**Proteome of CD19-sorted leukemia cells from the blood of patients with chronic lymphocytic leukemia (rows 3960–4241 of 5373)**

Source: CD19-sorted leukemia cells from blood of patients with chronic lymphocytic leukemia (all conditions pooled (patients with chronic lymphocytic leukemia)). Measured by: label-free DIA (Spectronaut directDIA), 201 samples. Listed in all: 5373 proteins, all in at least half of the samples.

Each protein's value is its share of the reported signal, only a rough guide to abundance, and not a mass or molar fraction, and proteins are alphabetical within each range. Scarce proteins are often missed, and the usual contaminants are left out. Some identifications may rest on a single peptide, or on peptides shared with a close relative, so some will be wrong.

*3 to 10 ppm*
Gene	Protein id
AAR2	Q9Y312
ABCD1	P33897
ABHD12	Q8N2K0
ABLIM1	O14639
ABT1	Q9ULW3
ACYP2	P14621
AGAP2	Q99490
AKAP12	Q02952
AKT1	P31749
ALG8	Q9BVK2
ANKHD1	Q8IWZ3
APOL3	O95236
APTX	Q7Z2E3
ARFGAP3	Q9NP61
ARFGEF1	Q9Y6D6
ARSA	P15289
ATAD2	Q6PL18
ATG4C	Q96DT6
ATP11B	Q9Y2G3
ATP6V0A2	Q9Y487
BAG4	O95429
BCAS4	Q8TDM0
BID	P55957
BLMH	Q13867
BPTF	Q12830
BTD	P43251
C15orf40	Q8WUR7
C19orf47	Q8N9M1
C1orf50	Q9BV19
C8orf33	Q9H7E9
CAAP1	Q9H8G2
CAMK1D	Q8IU85
CARD19	Q96LW7
CASP7	P55210
CCDC43	Q96MW1
CCDC51	Q96ER9
CCDC88B	A6NC98
CD84	Q9UIB8
CDC27	P30260
CDK12	Q9NYV4
CDK13	Q14004
CEP120	Q8N960
CEP135	Q66GS9
CETN3	O15182
CIZ1	Q9ULV3
CLEC12A	Q5QGZ9
CLEC4D	Q8WXI8
CNOT10	Q9H9A5
COG3	Q96JB2
COMMD4	Q9H0A8
COMMD6	Q7Z4G1
COMMD7	Q86VX2
COQ3	Q9NZJ6
COX15	Q7KZN9
CRIPT	Q9P021
CSNK1A1	P48729
CYTH1	Q15438
CYTH2/CYTH3	Q99418
DDX19A	Q9NUU7
DDX52	Q9Y2R4
DDX55	Q8NHQ9
DEGS1	O15121
DNAH8	Q96JB1
DNMT3A	Q9Y6K1
DOK2	O60496
DPAGT1	Q9H3H5
DPYD	Q12882
DYNC1LI2	O43237
DYSF	O75923
EBAG9	O00559
EIF4ENIF1	Q9NRA8
ELANE	P08246
ELMOD2	Q8IZ81
ELOA	Q14241
ELP2	Q6IA86
EMSY	Q7Z589
EP300	Q09472
EPC1	Q9H2F5
ERVK3-1	ERVK3-1
ETNK1	Q9HBU6
ETS1	P14921
EXOC1	Q9NV70
EXOC5	O00471
FADD	Q13158
FAF1	Q9UNN5
FASTKD2	Q9NYY8
FCHSD2	O94868
FUCA1	P04066
GANC	Q8TET4
GCSH	P23434
GIGYF2	Q6Y7W6
GK	P32189
GLTP	Q9NZD2
GNL2	Q13823
GNL3L	Q9NVN8
GNPAT	O15228
GOLGB1	Q14789
GOSR1	O95249
GPR108	Q9NPR9
GSK3B	P49841
GSTM2	P28161
GTF2E2	P29084
GTF2H2/GTF2H2C	Q13888
GTF2H3	Q13889
HACD4	Q5VWC8
HDAC6	Q9UBN7
HOOK3	Q86VS8
HSCB	Q8IWL3
HSPA14	Q0VDF9
ICAM1	P05362
INO80C	Q6PI98
INPP5K	Q9BT40
INTS12	Q96CB8
IRF2BP2	Q7Z5L9
IRGQ	Q8WZA9
KDELR1	P24390
KDSR	Q06136
KIN	O60870
KLF16	Q9BXK1
KMT2B	Q9UMN6
KPNA4	O00629
LAPTM5	Q13571
LENG8	Q96PV6
LIG4	P49917
LRCH1	Q9Y2L9
LRRK2	Q5S007
LSG1	Q9H089
LSM14B	Q9BX40
LUZP1	Q86V48
LY75	O60449
LZTFL1	Q9NQ48
MACF1	MACF1
MAD2L1	Q13257
MAN1B1	Q9UKM7
MARCKSL1	P49006
MARK2	Q7KZI7
MBLAC2	Q68D91
MED10	Q9BTT4
MED30	Q96HR3
MED4	Q9NPJ6
MIIP	Q5JXC2
MLLT1	Q03111
MMAA	Q8IVH4
MMGT1	Q8N4V1
MNAT1	P51948
MPHOSPH6	Q99547
MPLKIP	Q8TAP9
MRPL54	Q6P161
MRPL57	Q9BQC6
MRPS18A	Q9NVS2
MRPS35	P82673
MSL1	Q68DK7
MTMR1	Q13613
MTMR12	Q9C0I1
MTO1	Q9Y2Z2
MTPAP	Q9NVV4
MYADM	Q96S97
MYL9	P24844
NABP2	Q9BQ15
NCOR2	Q9Y618
NHLRC2	Q8NBF2
NKTR	P30414
NLE1	Q9NVX2
NOL10	Q9BSC4
NOM1	Q5C9Z4
NSA2	O95478
NUDCD3	Q8IVD9
NUDT1	P36639
NUP42	O15504
NVL	O15381
NXT2	Q9NPJ8
OPTN	Q96CV9
PARP12	Q9H0J9
PARP4	Q9UKK3
PAWR	Q96IZ0
PCID2	Q5JVF3
PDRG1	Q9NUG6
PIGU	Q9H490
PIP4K2B	P78356
PKIG	Q9Y2B9
PLCG1	P19174
PLEKHG1	Q9ULL1
PNO1	Q9NRX1
POC5	Q8NA72
POLD1	P28340
POP7	O75817
PRR12	Q9ULL5
PUDP	Q08623
QTRT2	Q9H974
RAB24	Q969Q5
RANBP10	Q6VN20
RASA2	Q15283
RASA3	Q14644
RB1CC1	Q8TDY2
RCN2	Q14257
RCOR3	Q9P2K3
RHBDD1	Q8TEB9
RNF113A	O15541
ROCK2	O75116
RPP14	O95059
RPP38	P78345
RPTOR	Q8N122
RRP15	Q9Y3B9
RWDD1	Q9H446
RYBP	Q8N488
SENP7	Q9BQF6
SEPHS2	Q99611
SFSWAP	Q12872
SGF29	Q96ES7
SH3GL1	Q99961
SIPA1L1	O43166
SLC39A11	Q8N1S5
SLC4A1AP	Q9BWU0
SMAD2	Q15796
SMARCAL1	Q9NZC9
SMG8	Q8ND04
SMIM15	Q7Z3B0
SNX15	Q9NRS6
SPAST	Q9UBP0
SPG21	Q9NZD8
SPG7	Q9UQ90
SRBD1	Q8N5C6
SRSF1	Q07955
STAT5A	P42229
STAU1	O95793
STK17B	O94768
STX12	Q86Y82
STX6	O43752
SUPT3H	O75486
SUZ12	Q15022
SVIP	Q8NHG7
TADA2B	Q86TJ2
TAF5	Q15542
TAF6L	Q9Y6J9
TAPBPL	Q9BX59
TBC1D13	Q9NVG8
TBCC	Q15814
TBRG4	Q969Z0
TCF4	P15884
TDP2	O95551
TFCP2	Q12800
TGFB1	P01137
THAP12	O43422
TIGAR	Q9NQ88
TIMM23	O14925
TLE1	Q04724
TMEM222	Q9H0R3
TMEM259	Q4ZIN3
TMF1	P82094
TPRG1L	Q5T0D9
TRAPPC6B	Q86SZ2
TRAPPC8	Q9Y2L5
TRMT11	Q7Z4G4
TSPYL1	Q9H0U9
UBA7	P41226
UBE2L6	O14933
UBR1	Q8IWV7
UBR5	O95071
UCKL1	Q9NWZ5
UPF3B	Q9BZI7
URB1	O60287
URI1	O94763
VAMP5	O95183
VIRMA	Q69YN4
VMP1	Q96GC9
VPS50	Q96JG6
VRK2	Q86Y07
VWA5A	O00534
WBP4	O75554
WDR26	Q9H7D7
WDR48	Q8TAF3
WEE1	P30291
XIAP	P98170
XRCC4	Q13426
XRN1	Q8IZH2
ZADH2	ZADH2
ZFP64	Q9NTW7
ZNF292	O60281
ZNF318	Q5VUA4
ZNF346	Q9UL40
ZNF574	Q6ZN55
ZNRF2	Q8NHG8